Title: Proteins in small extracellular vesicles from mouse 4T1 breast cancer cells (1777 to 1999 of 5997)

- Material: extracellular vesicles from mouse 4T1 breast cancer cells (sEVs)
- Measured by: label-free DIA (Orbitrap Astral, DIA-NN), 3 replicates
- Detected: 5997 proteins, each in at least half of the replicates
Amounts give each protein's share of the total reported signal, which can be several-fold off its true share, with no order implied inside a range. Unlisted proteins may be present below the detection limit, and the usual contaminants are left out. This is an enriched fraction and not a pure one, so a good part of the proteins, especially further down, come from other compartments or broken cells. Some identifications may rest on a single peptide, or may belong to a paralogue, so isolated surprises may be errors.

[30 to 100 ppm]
Gene,Accession,Protein name,Known location
Abcc4,E9Q236,ATP-binding cassette sub-family C member 4,basolateral cell membrane and apical cell membrane
Abhd17b,Q7M759,Alpha/beta hydrolase domain-containing protein 17B,cell membrane and recycling endosome membrane
Actrt2,Q9D9L5,Actin-related protein T2,cytoplasm and cytoskeleton
Add3,Q9QYB5,Gamma-adducin,cytoplasm and cytoskeleton
Adgrg6,Q6F3F9,Adhesion G-protein coupled receptor G6,cell membrane
Ago2,Q8CJG0,Protein argonaute-2,cytoplasm and p-body
Aldh16a1,Q571I9,Aldehyde dehydrogenase family 16 member A1,
Anp32a,O35381,Acidic leucine-rich nuclear phosphoprotein 32 family member A,nucleus and cytoplasm
Aoc2,Q812C9,Amine oxidase [copper-containing] 2,cell membrane
Ap1b1,O35643,AP-1 complex subunit beta-1,cytoplasmic vesicle and clathrin-coated vesicle membrane
Ap1g1,P22892,AP-1 complex subunit gamma-1,Golgi and cytoplasmic vesicle
Appl1,Q8K3H0,DCC-interacting protein 13-alpha,early endosome membrane and nucleus
Aqr,Q8CFQ3,RNA helicase aquarius,nucleus and nucleoplasm
Arhgef39,Q66JY6,Rho guanine nucleotide exchange factor 39,cell membrane
Arl2,Q9D0J4,ADP-ribosylation factor-like protein 2,mitochondrion and cytoplasm
Arl6,O88848,ADP-ribosylation factor-like protein 6,cell projection and cilium membrane
Atad2,Q8CDM1,ATPase family AAA domain-containing protein 2,nucleus
Atl3,Q91YH5,Atlastin-3,endoplasmic reticulum
Atox1,O08997,Copper transport protein ATOX1,
Atp13a3,Q5XF89,Polyamine-transporting ATPase 13A3,recycling endosome membrane and early endosome membrane
Atp6v1h,Q8BVE3,V-type proton ATPase subunit H,cytoplasmic vesicle and clathrin-coated vesicle membrane
Atp7a,Q64430,Copper-transporting ATPase 1,Golgi and cell membrane
B3gnt3,Q5JCS9,"N-acetyllactosaminide beta-1,3-N-acetylglucosaminyltransferase 3",Golgi
B4galnt3,Q6L8S8,"Beta-1,4-N-acetylgalactosaminyltransferase 3",Golgi
B4galt1,P15535,"Beta-1,4-galactosyltransferase 1",Golgi and cell membrane
Babam2,Q8K3W0,BRISC and BRCA1-A complex member 2,cytoplasm and nucleus
Bri3,P28662,Membrane protein BRI3,lysosome and cytoplasm
Brix1,Q9DCA5,Ribosome biogenesis protein BRX1 homolog,nucleus and nucleolus
C1galt1,Q9JJ06,Glycoprotein-N-acetylgalactosamine 3-beta-galactosyltransferase 1,membrane
C1qtnf3,Q9ES30,Complement C1q tumor necrosis factor-related protein 3,secreted
Camk2g,Q923T9,Calcium/calmodulin-dependent protein kinase type II subunit gamma,sarcoplasmic reticulum membrane
Capn1,O35350,Calpain-1 catalytic subunit,cytoplasm and cell membrane
Cav2,Q9WVC3,Caveolin-2,nucleus and cytoplasm
Cavin1,O54724,Caveolae-associated protein 1,membrane and caveola
Ccny,Q8BGU5,Cyclin-Y,cell membrane
Cdc27,A2A6Q5,Cell division cycle protein 27 homolog,nucleus and cytoplasm
Cdk11b,P24788,Cyclin-dependent kinase 11B,
Cdk2,P97377,Cyclin-dependent kinase 2,cytoplasm and cytoskeleton
Cdk5,P49615,Cyclin-dependent kinase 5,nucleus and cytoplasm
Cert1,Q9EQG9,Ceramide transfer protein,cytoplasm and Golgi
Cgas,Q8C6L5,Cyclic GMP-AMP synthase,nucleus and chromosome
Chm,Q9QXG2,Rab proteins geranylgeranyltransferase component A 1,cytoplasm and cytosol
Ckap5,A2AGT5,Cytoskeleton-associated protein 5,cytoplasm and cytoskeleton
Clstn1,Q9EPL2,Calsyntenin-1,postsynaptic cell membrane and endoplasmic reticulum
Cmtm4,Q8CJ61,CKLF-like MARVEL transmembrane domain-containing protein 4,membrane
Col7a1,Q63870,Collagen alpha-1(VII) chain,secreted and extracellular space
Comt,O88587,Catechol O-methyltransferase,cytoplasm and cell membrane
Copg2,Q9QXK3,Coatomer subunit gamma-2,cytoplasm and cytosol
Cops7a,Q9CZ04,COP9 signalosome complex subunit 7a,cytoplasm and nucleus
Coro1a,O89053,Coronin-1A,cytoplasm and cytoskeleton
Coro1c,Q9WUM4,Coronin-1C,cell membrane and cell projection
Cotl1,Q9CQI6,Coactosin-like protein,cytoplasm and cytoskeleton
Crkl,P47941,Crk-like protein,
Csnk1e,Q9JMK2,Casein kinase I isoform epsilon,cytoplasm and nucleus
Cstb,Q62426,Cystatin-B,cytoplasm
Ctdspl,P58465,CTD small phosphatase-like protein,nucleus
Cul3,Q9JLV5,Cullin-3,nucleus and Golgi
Cuta,Q9CQ89,Protein CutA,
Cwc27,Q3TKY6,Spliceosome-associated protein CWC27 homolog,nucleus
Cyp20a1,Q8BKE6,Cytochrome P450 20A1,membrane
Dbnl,Q62418,Drebrin-like protein,cytoplasm and cytoskeleton
Dcbld2,Q91ZV3,"Discoidin, CUB and LCCL domain-containing protein 2",membrane
Dctn1,O08788,Dynactin subunit 1,cytoplasm and cytoskeleton
Ddost,O54734,Dolichyl-diphosphooligosaccharide--protein glycosyltransferase 48 kDa subunit,endoplasmic reticulum
Ddx46,Q569Z5,Probable ATP-dependent RNA helicase DDX46,nucleus and cajal body
Dennd2d,Q91VV4,DENN domain-containing protein 2D,cytoplasm
Dhx30,Q99PU8,ATP-dependent RNA helicase DHX30,cytoplasm and mitochondrion
Diaph1,O08808,Protein diaphanous homolog 1,cell membrane and cell projection
Dlgap4,B1AZP2,Disks large-associated protein 4,membrane
Dnajb6,O54946,DnaJ homolog subfamily B member 6,cytoplasm and perinuclear region
Dnajc5,P60904,DnaJ homolog subfamily C member 5,cytoplasm and cytosol
Drg1,P32233,Developmentally-regulated GTP-binding protein 1,nucleus and cytoplasm
Dusp14,Q9JLY7,Dual specificity protein phosphatase 14,
Efhd2,Q9D8Y0,EF-hand domain-containing protein D2,membrane raft
Ehbp1l1,Q99MS7,EH domain-binding protein 1-like protein 1,endosome and recycling endosome
Erh,P84089,Enhancer of rudimentary homolog,nucleus
Exoc4,O35382,Exocyst complex component 4,midbody and midbody ring
Exosc4,Q921I9,Exosome complex component RRP41,cytoplasm and nucleus
Ext1,P97464,Exostosin-1,Golgi and endoplasmic reticulum
Ext2,P70428,Exostosin-2,Golgi and endoplasmic reticulum
Fam234b,Q8BYI8,Protein FAM234B,membrane and Golgi
Filip1l,Q6P6L0,Filamin A-interacting protein 1-like,cytoplasm and membrane
Flt1,P35969,Vascular endothelial growth factor receptor 1,cell membrane and endosome
Frs2,Q8C180,Fibroblast growth factor receptor substrate 2,membrane
Fzd2,Q9JIP6,Frizzled-2,membrane and cell membrane
Fzd6,Q61089,Frizzled-6,membrane and cell membrane
Galc,P54818,Galactocerebrosidase,lysosome
Ggps1,Q9WTN0,Geranylgeranyl pyrophosphate synthase,cytoplasm and perinuclear region
Git1,Q68FF6,ARF GTPase-activating protein GIT1,cytoplasm and presynapse
Gm2a,Q60648,Ganglioside GM2 activator,lysosome
Gmppa,Q922H4,Mannose-1-phosphate guanylyltransferase regulatory subunit alpha,cytoplasm
Gmppb,Q8BTZ7,Mannose-1-phosphate guanylyltransferase catalytic subunit beta,cytoplasm
Gna12,P27600,Guanine nucleotide-binding protein subunit alpha-12,cell membrane and lateral cell membrane
Gne,Q91WG8,Bifunctional UDP-N-acetylglucosamine 2-epimerase/N-acetylmannosamine kinase,cytoplasm and cytosol
Gnpnat1,Q9JK38,Glucosamine 6-phosphate N-acetyltransferase,Golgi and endosome membrane
Golph3,Q9CRA5,Golgi phosphoprotein 3,Golgi and mitochondrion
Gpd1l,Q3ULJ0,Glycerol-3-phosphate dehydrogenase 1-like protein,cytoplasm
Gtpbp4,Q99ME9,GTP-binding protein 4,nucleus and nucleolus
Hectd3,Q3U487,E3 ubiquitin-protein ligase HECTD3,cytoplasm and perinuclear region
Herc2,Q4U2R1,E3 ubiquitin-protein ligase HERC2,cytoplasm and cytoskeleton
Herc4,Q6PAV2,Probable E3 ubiquitin-protein ligase HERC4,cytoplasm and cytosol
Hnrnpdl,Q9Z130,Heterogeneous nuclear ribonucleoprotein D-like,nucleus and cytoplasm
Hsd17b12,O70503,Very-long-chain 3-oxoacyl-CoA reductase,endoplasmic reticulum
Ifi202,Q9R002,Interferon-activable protein 202,cytoplasm and nucleus
Igbp1,Q61249,Immunoglobulin-binding protein 1,cytoplasm
Il10rb,Q61190,Interleukin-10 receptor subunit beta,membrane
Il1r1,P13504,Interleukin-1 receptor type 1,membrane and cell membrane
Il24,Q925S4,Interleukin-24,secreted
Kntc1,Q8C3Y4,Kinetochore-associated protein 1,cytoplasm and nucleus
Krit1,Q6S5J6,Krev interaction trapped protein 1,cytoplasm and cytoskeleton
Lamtor2,Q9JHS3,Ragulator complex protein LAMTOR2,late endosome membrane and lysosome
Lap3,Q9CPY7,Cytosol aminopeptidase,cytoplasm
Lpar1,P61793,Lysophosphatidic acid receptor 1,cell surface and cell membrane
Lpp,Q8BFW7,Lipoma-preferred partner homolog,nucleus and cytoplasm
Lrrc8c,Q8R502,Volume-regulated anion channel subunit LRRC8C,cell membrane and endoplasmic reticulum
Lsm2,O35900,U6 snRNA-associated Sm-like protein LSm2,nucleus
Lsm3,P62311,U6 snRNA-associated Sm-like protein LSm3,nucleus
Ly6c1,P0CW02,Lymphocyte antigen 6C1,cell membrane
M6pr,P24668,Cation-dependent mannose-6-phosphate receptor,lysosome
Macroh2a2,Q8CCK0,Core histone macro-H2A.2,nucleus and chromosome
Mad2l1,Q9Z1B5,Mitotic spindle assembly checkpoint protein MAD2A,nucleus and chromosome
Man2a1,P27046,Alpha-mannosidase 2,Golgi
Map1b,P14873,Microtubule-associated protein 1B,cytoplasm and cytoskeleton
Map3k20,Q9ESL4,Mitogen-activated protein kinase kinase kinase 20,cytoplasm and nucleus
Mapre2,Q8R001,Microtubule-associated protein RP/EB family member 2,cytoplasm and cytoskeleton
Marveld2,Q3UZP0,MARVEL domain-containing protein 2,cell membrane and cell junction
Med14,A2ABV5,Mediator of RNA polymerase II transcription subunit 14,nucleus
Med17,Q8VCD5,Mediator of RNA polymerase II transcription subunit 17,nucleus
Mkrn1,Q9QXP6,E3 ubiquitin-protein ligase makorin-1,
Mrpl38,Q8K2M0,Large ribosomal subunit protein mL38,mitochondrion
Mrto4,Q9D0I8,mRNA turnover protein 4 homolog,nucleus and nucleolus
Mta1,Q8K4B0,Metastasis-associated protein MTA1,nucleus and cytoplasm
Mta3,Q924K8,Metastasis-associated protein MTA3,nucleus and cytoplasm
Myef2,Q8C854,Myelin expression factor 2,nucleus
Nampt,Q99KQ4,Nicotinamide phosphoribosyltransferase,nucleus and cytoplasm
Nat10,Q8K224,RNA cytidine acetyltransferase,nucleus and nucleolus
Naxd,Q9CZ42,ATP-dependent (S)-NAD(P)H-hydrate dehydratase,mitochondrion
Ndfip2,Q91ZP6,NEDD4 family-interacting protein 2,endosome membrane and Golgi
Nherf2,Q9JHL1,Na(+)/H(+) exchange regulatory cofactor NHE-RF2,endomembrane system and nucleus
Nmi,O35309,N-myc-interactor,cytoplasm and nucleus
Nol9,Q3TZX8,Polynucleotide 5'-hydroxyl-kinase NOL9,nucleus and nucleolus
Npc1,O35604,NPC intracellular cholesterol transporter 1,late endosome membrane and lysosome
Nsdhl,Q9R1J0,"Sterol-4-alpha-carboxylate 3-dehydrogenase, decarboxylating",endoplasmic reticulum and lipid droplet
Nsun2,Q1HFZ0,RNA cytosine C(5)-methyltransferase NSUN2,nucleus and nucleolus
Nucb1,Q02819,Nucleobindin-1,Golgi and cytoplasm
Nudt16l1,Q8VHN8,Tudor-interacting repair regulator protein,nucleus
Nup214,Q80U93,Nuclear pore complex protein Nup214,nucleus and nuclear pore complex
Oga,Q9EQQ9,Protein O-GlcNAcase,cytoplasm and nucleus
Ogt,Q8CGY8,UDP-N-acetylglucosamine--peptide N-acetylglucosaminyltransferase 110 kDa subunit,cytoplasm and nucleus
Pacc1,Q9D771,Proton-activated chloride channel,cell membrane
Pak1,O88643,Serine/threonine-protein kinase PAK 1,cytoplasm and cell junction
Palld,Q9ET54,Palladin,cytoplasm and cytoskeleton
Parp12,Q8BZ20,Protein mono-ADP-ribosyltransferase PARP12,nucleus and Golgi
Patj,Q63ZW7,InaD-like protein,cell junction and tight junction
Pdpk1,Q9Z2A0,3-phosphoinositide-dependent protein kinase 1,cytoplasm and nucleus
Phf5a,P83870,PHD finger-like domain-containing protein 5A,nucleus
Pi4k2b,Q8CBQ5,Phosphatidylinositol 4-kinase type 2-beta,cytoplasm and cytosol
Pitpnb,P53811,Phosphatidylinositol transfer protein beta isoform,Golgi and endoplasmic reticulum
Pkn2,Q8BWW9,Serine/threonine-protein kinase N2,cytoplasm and nucleus
Plcd1,Q8R3B1,"1-phosphatidylinositol 4,5-bisphosphate phosphodiesterase delta-1",
Plpbp,Q9Z2Y8,Pyridoxal phosphate homeostasis protein,
Ppfibp1,Q8C8U0,Liprin-beta-1,cytoplasm and cell cortex
Ppie,Q9QZH3,Peptidyl-prolyl cis-trans isomerase E,nucleus
Prnd,Q9QUG3,Prion-like protein doppel,cell membrane
Prpf3,Q922U1,U4/U6 small nuclear ribonucleoprotein Prp3,nucleus
Prpf4,Q9DAW6,U4/U6 small nuclear ribonucleoprotein Prp4,nucleus
Psme2,P97372,Proteasome activator complex subunit 2,
Ptpn6,P29351,Tyrosine-protein phosphatase non-receptor type 6,cytoplasm and nucleus
Q9D8L0,Q9D8L0,Uncharacterized protein C11orf52 homolog,
Rab22a,P35285,Ras-related protein Rab-22A,endosome membrane and cell membrane
Rab27b,Q99P58,Ras-related protein Rab-27B,membrane and late endosome
Rbbp7,Q60973,Histone-binding protein RBBP7,nucleus
Rnf13,O54965,E3 ubiquitin-protein ligase RNF13,endoplasmic reticulum and late endosome membrane
RO60,O08848,RNA-binding protein Ro60,cytoplasm
Rsl1d1,Q8BVY0,Ribosomal L1 domain-containing protein 1,nucleus and nucleolus
Scyl2,Q8CFE4,SCY1-like protein 2,cytoplasmic vesicle and clathrin-coated vesicle
Sec13,Q9D1M0,Protein SEC13 homolog,cytoplasmic vesicle and copii-coated vesicle membrane
Sema3f,O88632,Semaphorin-3F,secreted
Setd3,Q91WC0,Actin-histidine N-methyltransferase,cytoplasm and nucleus
Sf3b4,Q8QZY9,Splicing factor 3B subunit 4,nucleus
Slc20a2,Q80UP8,Sodium-dependent phosphate transporter 2,cell membrane and apical cell membrane
Slc29a3,Q99P65,Equilibrative nucleoside transporter 3,lysosome and late endosome membrane
Slc30a1,Q60738,Proton-coupled zinc antiporter SLC30A1,cell membrane and basolateral cell membrane
Slc31a1,Q8K211,High affinity copper uptake protein 1,cell membrane and early endosome membrane
Slc35b2,Q91ZN5,Adenosine 3'-phospho 5'-phosphosulfate transporter 1,Golgi
Slc44a4,Q91VA1,Choline transporter-like protein 4,membrane and apical cell membrane
Smarcd2,Q99JR8,SWI/SNF-related matrix-associated actin-dependent regulator of chromatin subfamily D member 2,nucleus
Smarce1,O54941,SWI/SNF-related matrix-associated actin-dependent regulator of chromatin subfamily E member 1,nucleus
Snrpe,P62305,Small nuclear ribonucleoprotein E,cytoplasm and cytosol
Snx12,O70493,Sorting nexin-12,membrane
Snx5,Q9D8U8,Sorting nexin-5,endosome and early endosome
Spint1,Q9R097,Kunitz-type protease inhibitor 1,secreted and cytoplasm
Sppl2b,Q3TD49,Signal peptide peptidase-like 2B,cell membrane and Golgi
Sqstm1,Q64337,Sequestosome-1,cytoplasmic vesicle and autophagosome
Srgap3,Q812A2,SLIT-ROBO Rho GTPase-activating protein 3,
St3gal1,P54751,"CMP-N-acetylneuraminate-beta-galactosamide-alpha-2,3-sialyltransferase 1",Golgi and secreted
Stambp,Q9CQ26,STAM-binding protein,nucleus and membrane
Stard10,Q9JMD3,START domain-containing protein 10,cell projection and cilium
Stard3,Q61542,StAR-related lipid transfer protein 3,late endosome membrane
Stx3,Q64704,Syntaxin-3,membrane and photoreceptor inner segment
Stx6,Q9JKK1,Syntaxin-6,Golgi and recycling endosome membrane
Stxbp5,Q8K400,Syntaxin-binding protein 5,cytoplasm and cell membrane
Susd6,Q8BGE4,Sushi domain-containing protein 6,membrane
Tbl3,Q8C4J7,Transducin beta-like protein 3,nucleus and nucleolus
Thoc6,Q5U4D9,THO complex subunit 6 homolog,nucleus
Tiprl,Q8BH58,TIP41-like protein,cytoplasm
Tm7sf3,Q9CRG1,Transmembrane 7 superfamily member 3,cell membrane
Tmem59,Q9QY73,Transmembrane protein 59,late endosome membrane and lysosome
Tmx1,Q8VBT0,Thioredoxin-related transmembrane protein 1,endoplasmic reticulum and mitochondrion
Tns4,Q8BZ33,Tensin-4,cell junction and focal adhesion
Tomm34,Q9CYG7,Mitochondrial import receptor subunit TOM34,cytoplasm and mitochondrion
Tsn,Q62348,Translin,cytoplasm and nucleus
Uaca,Q8CGB3,Uveal autoantigen with coiled-coil domains and ankyrin repeats,nucleus and cytoplasm
Uap1,Q91YN5,UDP-N-acetylhexosamine pyrophosphorylase,cytoplasm and cytosol
Uba3,Q8C878,NEDD8-activating enzyme E1 catalytic subunit,
Ube2z,Q3UE37,Ubiquitin-conjugating enzyme E2 Z,cytoplasm and nucleus
Ufm1,P61961,Ubiquitin-fold modifier 1,nucleus and cytoplasm
Ugp2,Q91ZJ5,UTP--glucose-1-phosphate uridylyltransferase,cytoplasm
Washc4,Q3UMB9,WASH complex subunit 4,early endosome
Wdr70,Q3TWF6,WD repeat-containing protein 70,
Yipf4,Q8C407,Protein YIPF4,Golgi
Zfhx4,Q9JJN2,Zinc finger homeobox protein 4,nucleus
Zpr1,Q62384,Zinc finger protein ZPR1,nucleus and cytoplasm